Cytochrome b5 (I79_021140) in Cricetulus griseus

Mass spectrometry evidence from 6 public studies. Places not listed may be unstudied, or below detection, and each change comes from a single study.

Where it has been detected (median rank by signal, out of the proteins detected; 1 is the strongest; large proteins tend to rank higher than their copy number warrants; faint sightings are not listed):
  CHO-K1 cells [rank 660 of 4400 (3 studies, 150 to 930)]
  CHO-K1GS cells [rank 1700 of 4700 (1 study)]
  V79 cells [rank 1500 of 2200 (1 study)]

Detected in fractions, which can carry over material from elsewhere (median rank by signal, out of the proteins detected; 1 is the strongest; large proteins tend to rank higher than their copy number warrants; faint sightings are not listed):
  CHO cells, subcellular fractions pooled [rank 230 of 4600 (1 study)]
  CHO cells, culture medium [rank 360 of 1400 (1 study)]